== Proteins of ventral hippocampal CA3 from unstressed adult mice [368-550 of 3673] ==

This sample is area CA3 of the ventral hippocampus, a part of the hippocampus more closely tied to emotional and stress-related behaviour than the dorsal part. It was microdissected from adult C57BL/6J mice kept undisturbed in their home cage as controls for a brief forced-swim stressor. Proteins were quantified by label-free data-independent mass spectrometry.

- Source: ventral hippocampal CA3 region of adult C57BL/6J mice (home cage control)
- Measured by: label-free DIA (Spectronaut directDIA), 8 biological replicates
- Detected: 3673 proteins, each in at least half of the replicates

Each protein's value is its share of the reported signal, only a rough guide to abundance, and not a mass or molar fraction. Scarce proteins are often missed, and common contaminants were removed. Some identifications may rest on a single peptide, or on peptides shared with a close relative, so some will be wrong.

368. Ptpa, Serine/threonine-protein phosphatase 2A activator [P58389]; 500 ppm
369. Yeats2, YEATS domain-containing protein 2 [Q3TUF7]; 500 ppm
370. Palm, Paralemmin-1 [Q9Z0P4]; 490 ppm
371. Anks1b, Ankyrin repeat and sterile alpha motif domain-containing protein 1B [Q8BIZ1]; 490 ppm
372. Sv2b, Synaptic vesicle glycoprotein 2B [Q8BG39]; 480 ppm
373. Cap1, Adenylyl cyclase-associated protein 1 [P40124]; 480 ppm
374. Arhgap1, Rho GTPase-activating protein 1 [Q5FWK3]; 480 ppm
375. Plcb1, 1-phosphatidylinositol 4,5-bisphosphate phosphodiesterase beta-1 [Q9Z1B3]; 480 ppm
376. Pfkp, ATP-dependent 6-phosphofructokinase, platelet type [Q9WUA3]; 480 ppm
377. Pc, Pyruvate carboxylase, mitochondrial [Q05920]; 480 ppm
378. Fn3k, Fructosamine-3-kinase [Q9ER35]; 480 ppm
379. Rps4x, Small ribosomal subunit protein eS4 [P62702]; 470 ppm
380. Acot7, Cytosolic acyl coenzyme A thioester hydrolase [Q91V12]; 470 ppm
381. Hapln1, Hyaluronan and proteoglycan link protein 1 [Q9QUP5]; 470 ppm
382. Prkcb, Protein kinase C beta type [P68404]; 470 ppm
383. Gsto1, Glutathione S-transferase omega-1 [O09131]; 470 ppm
384. Hnrnpd, Heterogeneous nuclear ribonucleoprotein D0 [Q60668]; 470 ppm
385. Rab1a, Ras-related protein Rab-1A [P62821]; 470 ppm
386. Eef1a1, Elongation factor 1-alpha 1 [P10126]; 470 ppm
387. Rps9, Small ribosomal subunit protein uS4 [Q6ZWN5]; 470 ppm
388. Gstm5, Glutathione S-transferase Mu 5 [P48774]; 470 ppm
389. Otub1, Ubiquitin thioesterase OTUB1 [Q7TQI3]; 460 ppm
390. Hadhb, Trifunctional enzyme subunit beta, mitochondrial [Q99JY0]; 460 ppm
391. Rps6, Small ribosomal subunit protein eS6 [P62754]; 460 ppm
392. Ak4, Adenylate kinase 4, mitochondrial [Q9WUR9]; 460 ppm
393. Nipsnap1, Protein NipSnap homolog 1 [O55125]; 460 ppm
394. Aldh2, Aldehyde dehydrogenase, mitochondrial [P47738]; 460 ppm
395. Atp6v1c1, V-type proton ATPase subunit C 1 [Q9Z1G3]; 460 ppm
396. Rpl6, Large ribosomal subunit protein eL6 [P47911]; 450 ppm
397. Cttn, Src substrate cortactin [Q60598]; 450 ppm
398. Pgp, Glycerol-3-phosphate phosphatase [Q8CHP8]; 450 ppm
399. Rufy3, Protein RUFY3 [Q9D394]; 450 ppm
400. Ndufs8, NADH dehydrogenase [ubiquinone] iron-sulfur protein 8, mitochondrial [Q8K3J1]; 450 ppm
401. Atp5mk, ATP synthase F(0) complex subunit k, mitochondrial [Q78IK2]; 450 ppm
402. Sirpa, Tyrosine-protein phosphatase non-receptor type substrate 1 [P97797]; 450 ppm
403. Myl12b, Myosin regulatory light chain 12B [Q3THE2]; 450 ppm
404. Cand1, Cullin-associated NEDD8-dissociated protein 1 [Q6ZQ38]; 440 ppm
405. Gdi2, Rab GDP dissociation inhibitor beta [Q61598]; 440 ppm
406. Ndufb3, NADH dehydrogenase [ubiquinone] 1 beta subcomplex subunit 3 [Q9CQZ6]; 440 ppm
407. Coro2a, Coronin-2A [Q8C0P5]; 440 ppm
408. Gria2, Glutamate receptor 2 [P23819]; 430 ppm
409. Tomm70, Mitochondrial import receptor subunit TOM70 [Q9CZW5]; 430 ppm
410. Git1, ARF GTPase-activating protein GIT1 [Q68FF6]; 430 ppm
411. Naxe, NAD(P)H-hydrate epimerase [Q8K4Z3]; 430 ppm
412. Psma1, Proteasome subunit alpha type-1 [Q9R1P4]; 430 ppm
413. Gsk3b, Glycogen synthase kinase-3 beta [Q9WV60]; 430 ppm
414. Cdc42, Cell division control protein 42 homolog [P60766]; 430 ppm
415. Rpl22, Large ribosomal subunit protein eL22 [P67984]; 430 ppm
416. Fkbp1a, Peptidyl-prolyl cis-trans isomerase FKBP1A [P26883]; 420 ppm
417. Dpysl4, Dihydropyrimidinase-related protein 4 [O35098]; 420 ppm
418. Psat1, Phosphoserine aminotransferase [Q99K85]; 420 ppm
419. Anxa5, Annexin A5 [P48036]; 420 ppm
420. Atp2b2, Plasma membrane calcium-transporting ATPase 2 [Q9R0K7]; 420 ppm
421. Pfkm, ATP-dependent 6-phosphofructokinase, muscle type [P47857]; 420 ppm
422. Ntm, Neurotrimin [Q99PJ0]; 420 ppm
423. Gnal, Guanine nucleotide-binding protein G(olf) subunit alpha [Q8CGK7]; 420 ppm, seen in 7 of 8
424. Atp5pb, ATP synthase peripheral stalk subunit b, mitochondrial [Q9CQQ7]; 420 ppm
425. Nme1, Nucleoside diphosphate kinase A [P15532]; 420 ppm
426. Sfxn1, Sideroflexin-1 [Q99JR1]; 410 ppm
427. Ahsa1, Activator of 90 kDa heat shock protein ATPase homolog 1 [Q8BK64]; 410 ppm
428. Ppm1e, Protein phosphatase 1E [Q80TL0]; 410 ppm
429. Kpnb1, Importin subunit beta-1 [P70168]; 410 ppm
430. Gphn, Gephyrin [Q8BUV3]; 410 ppm
431. Rps15a, Small ribosomal subunit protein uS8 [P62245]; 410 ppm
432. Ppp1r7, Protein phosphatase 1 regulatory subunit 7 [Q3UM45]; 410 ppm
433. Wasf1, Actin-binding protein WASF1 [Q8R5H6]; 400 ppm
434. Ctsd, Cathepsin D [P18242]; 400 ppm
435. Samm50, Sorting and assembly machinery component 50 homolog [Q8BGH2]; 400 ppm
436. Nptx1, Neuronal pentraxin-1 [Q62443]; 400 ppm
437. Tcp1, T-complex protein 1 subunit alpha [P11983]; 400 ppm
438. Slc6a1, Sodium- and chloride-dependent GABA transporter 1 [P31648]; 400 ppm
439. Add2, Beta-adducin [Q9QYB8]; 400 ppm
440. Pdhx, Pyruvate dehydrogenase protein X component, mitochondrial [Q8BKZ9]; 400 ppm
441. Rpl7, Large ribosomal subunit protein uL30 [P14148]; 390 ppm
442. Ahcyl1, S-adenosylhomocysteine hydrolase-like protein 1 [Q80SW1]; 390 ppm
443. Ak5, Adenylate kinase isoenzyme 5 [Q920P5]; 390 ppm
444. Dclk1, Serine/threonine-protein kinase DCLK1 [Q9JLM8]; 390 ppm
445. Ndufa12, NADH dehydrogenase [ubiquinone] 1 alpha subcomplex subunit 12 [Q7TMF3]; 390 ppm
446. Idh1, Isocitrate dehydrogenase [NADP] cytoplasmic [O88844]; 390 ppm
447. Asrgl1, Isoaspartyl peptidase/L-asparaginase [Q8C0M9]; 390 ppm
448. Hnrnpc, Heterogeneous nuclear ribonucleoproteins C1/C2 [Q9Z204]; 390 ppm
449. Pgm1, Phosphoglucomutase-1 [Q9D0F9]; 390 ppm
450. Cfl2, Cofilin-2 [P45591]; 390 ppm
451. Slc8a2, Sodium/calcium exchanger 2 [Q8K596]; 380 ppm
452. Ppp3cb, Serine/threonine-protein phosphatase 2B catalytic subunit beta isoform [P48453]; 380 ppm
453. Nipsnap2, Protein NipSnap homolog 2 [O55126]; 380 ppm
454. Sfxn5, Sideroflexin-5 [Q925N0]; 380 ppm
455. Slc6a17, Sodium-dependent neutral amino acid transporter SLC6A17 [Q8BJI1]; 380 ppm
456. Cndp2, Cytosolic non-specific dipeptidase [Q9D1A2]; 380 ppm
457. Dnaja2, DnaJ homolog subfamily A member 2 [Q9QYJ0]; 380 ppm
458. Ndufb5, NADH dehydrogenase [ubiquinone] 1 beta subcomplex subunit 5, mitochondrial [Q9CQH3]; 380 ppm
459. Pld3, 5'-3' exonuclease PLD3 [O35405]; 380 ppm
460. Nme2, Nucleoside diphosphate kinase B [Q01768]; 380 ppm
461. Psmb6, Proteasome subunit beta type-6 [Q60692]; 380 ppm
462. Clip2, CAP-Gly domain-containing linker protein 2 [Q9Z0H8]; 370 ppm
463. Cadm3, Cell adhesion molecule 3 [Q99N28]; 370 ppm
464. Atp8a1, Phospholipid-transporting ATPase IA [P70704]; 370 ppm
465. Cldn11, Claudin-11 [Q60771]; 370 ppm
466. Txnl1, Thioredoxin-like protein 1 [Q8CDN6]; 370 ppm
467. Gnaz, Guanine nucleotide-binding protein G(z) subunit alpha [O70443]; 370 ppm
468. Rpl12, Large ribosomal subunit protein uL11 [P35979]; 370 ppm
469. Oplah, 5-oxoprolinase [Q8K010]; 370 ppm
470. St13, Hsc70-interacting protein [Q99L47]; 370 ppm
471. Ryr2, Ryanodine receptor 2 [E9Q401]; 370 ppm
472. Taldo1, Transaldolase [Q93092]; 370 ppm
473. Cadm2, Cell adhesion molecule 2 [Q8BLQ9]; 370 ppm
474. Psmb1, Proteasome subunit beta type-1 [O09061]; 370 ppm
475. Tmod2, Tropomodulin-2 [Q9JKK7]; 370 ppm
476. Wdr7, WD repeat-containing protein 7 [Q920I9]; 360 ppm
477. Dmxl2, DmX-like protein 2 [Q8BPN8]; 360 ppm
478. Hnrnpa3, Heterogeneous nuclear ribonucleoprotein A3 [Q8BG05]; 360 ppm
479. Nckap1, Nck-associated protein 1 [P28660]; 360 ppm
480. Atp6v1f, V-type proton ATPase subunit F [Q9D1K2]; 360 ppm
481. Synpr, Synaptoporin [Q8BGN8]; 360 ppm
482. Uqcrh, Cytochrome b-c1 complex subunit 6, mitochondrial [P99028]; 350 ppm
483. Lgi1, Leucine-rich glioma-inactivated protein 1 [Q9JIA1]; 350 ppm
484. Ddx1, ATP-dependent RNA helicase DDX1 [Q91VR5]; 350 ppm
485. Akr1a1, Aldo-keto reductase family 1 member A1 [Q9JII6]; 350 ppm
486. Ndufa9, NADH dehydrogenase [ubiquinone] 1 alpha subcomplex subunit 9, mitochondrial [Q9DC69]; 350 ppm
487. Ap3b2, AP-3 complex subunit beta-2 [Q9JME5]; 350 ppm
488. Echs1, Enoyl-CoA hydratase, mitochondrial [Q8BH95]; 350 ppm
489. Gnaq, Guanine nucleotide-binding protein G(q) subunit alpha [P21279]; 350 ppm
490. Akr1b1, Aldo-keto reductase family 1 member B1 [P45376]; 350 ppm
491. Slc6a11, Sodium- and chloride-dependent GABA transporter 3 [P31650]; 350 ppm
492. Ppib, Peptidyl-prolyl cis-trans isomerase B [P24369]; 350 ppm
493. Ogt, UDP-N-acetylglucosamine--peptide N-acetylglucosaminyltransferase 110 kDa subunit [Q8CGY8]; 350 ppm
494. Gpd1, Glycerol-3-phosphate dehydrogenase [NAD(+)], cytoplasmic [P13707]; 350 ppm
495. Rgs17, Regulator of G-protein signaling 17 [Q9QZB0]; 350 ppm
496. Ahcy, Adenosylhomocysteinase [P50247]; 350 ppm
497. Acly, ATP-citrate synthase [Q91V92]; 350 ppm
498. Kif2a, Kinesin-like protein KIF2A [P28740]; 350 ppm
499. Dbn1, Drebrin [Q9QXS6]; 340 ppm
500. Rab14, Ras-related protein Rab-14 [Q91V41]; 340 ppm
501. Pgm2l1, Glucose 1,6-bisphosphate synthase [Q8CAA7]; 340 ppm
502. Rps8, Small ribosomal subunit protein eS8 [P62242]; 340 ppm
503. Coro2b, Coronin-2B [Q8BH44]; 340 ppm
504. Aars1, Alanine--tRNA ligase, cytoplasmic [Q8BGQ7]; 340 ppm
505. Ndufs7, NADH dehydrogenase [ubiquinone] iron-sulfur protein 7, mitochondrial [Q9DC70]; 340 ppm
506. Purb, Transcriptional regulator protein Pur-beta [O35295]; 340 ppm
507. Sars1, Serine--tRNA ligase, cytoplasmic [P26638]; 340 ppm
508. Fth1, Ferritin heavy chain [P09528]; 340 ppm
509. Cacna2d1, Voltage-dependent calcium channel subunit alpha-2/delta-1 [O08532]; 330 ppm
510. Stum, Protein stum homolog [Q0VBF8]; 330 ppm
511. Rpl13, Large ribosomal subunit protein eL13 [P47963]; 330 ppm
512. Sh3glb2, Endophilin-B2 [Q8R3V5]; 330 ppm
513. Ddb1, DNA damage-binding protein 1 [Q3U1J4]; 330 ppm
514. Iars2, Isoleucine--tRNA ligase, mitochondrial [Q8BIJ6]; 330 ppm
515. Dars1, Aspartate--tRNA ligase, cytoplasmic [Q922B2]; 330 ppm
516. Grhpr, Glyoxylate reductase/hydroxypyruvate reductase [Q91Z53]; 330 ppm
517. Gpd1l, Glycerol-3-phosphate dehydrogenase 1-like protein [Q3ULJ0]; 330 ppm
518. Pfkl, ATP-dependent 6-phosphofructokinase, liver type [P12382]; 330 ppm
519. Cpne7, Copine-7 [Q0VE82]; 330 ppm
520. Dmtn, Dematin [Q9WV69]; 330 ppm
521. Cct6a, T-complex protein 1 subunit zeta [P80317]; 330 ppm
522. Ddx5, Probable ATP-dependent RNA helicase DDX5 [Q61656]; 330 ppm
523. Etfa, Electron transfer flavoprotein subunit alpha, mitochondrial [Q99LC5]; 320 ppm
524. Ndufc2, NADH dehydrogenase [ubiquinone] 1 subunit C2 [Q9CQ54]; 320 ppm
525. Nt5dc3, 5'-nucleotidase domain-containing protein 3 [Q3UHB1]; 320 ppm
526. Anxa6, Annexin A6 [P14824]; 320 ppm
527. Map4, Microtubule-associated protein 4 [P27546]; 320 ppm
528. Slc32a1, Vesicular inhibitory amino acid transporter [O35633]; 320 ppm
529. Rpl36, Large ribosomal subunit protein eL36 [P47964]; 320 ppm
530. Atp5f1d, ATP synthase F(1) complex subunit delta, mitochondrial [Q9D3D9]; 320 ppm
531. Rpl7a, Large ribosomal subunit protein eL8 [P12970]; 320 ppm
532. Rogdi, Protein rogdi homolog [Q3TDK6]; 320 ppm
533. Atp2a1, Sarcoplasmic/endoplasmic reticulum calcium ATPase 1 [Q8R429]; 320 ppm, seen in 7 of 8
534. Ahcyl2, Putative adenosylhomocysteinase 3 [Q68FL4]; 310 ppm
535. Nup93, Nuclear pore complex protein Nup93 [Q8BJ71]; 310 ppm
536. Ddt, D-dopachrome decarboxylase [O35215]; 310 ppm
537. Eef1d, Elongation factor 1-delta [P57776]; 310 ppm
538. Hprt1, Hypoxanthine-guanine phosphoribosyltransferase [P00493]; 310 ppm
539. Syncrip, Heterogeneous nuclear ribonucleoprotein Q [Q7TMK9]; 310 ppm
540. Actn1, Alpha-actinin-1 [Q7TPR4]; 310 ppm
541. Dlg2, Disks large homolog 2 [Q91XM9]; 310 ppm
542. Get3, ATPase GET3 [O54984]; 310 ppm
543. Lonp1, Lon protease homolog, mitochondrial [Q8CGK3]; 310 ppm
544. Ndufa5, NADH dehydrogenase [ubiquinone] 1 alpha subcomplex subunit 5 [Q9CPP6]; 310 ppm
545. Ppid, Peptidyl-prolyl cis-trans isomerase D [Q9CR16]; 310 ppm
546. Pcmt1, Protein-L-isoaspartate(D-aspartate) O-methyltransferase [P23506]; 310 ppm
547. Cct5, T-complex protein 1 subunit epsilon [P80316]; 310 ppm
548. Ap1b1, AP-1 complex subunit beta-1 [O35643]; 310 ppm
549. Rps3, Small ribosomal subunit protein uS3 [P62908]; 310 ppm
550. Lap3, Cytosol aminopeptidase [Q9CPY7]; 310 ppm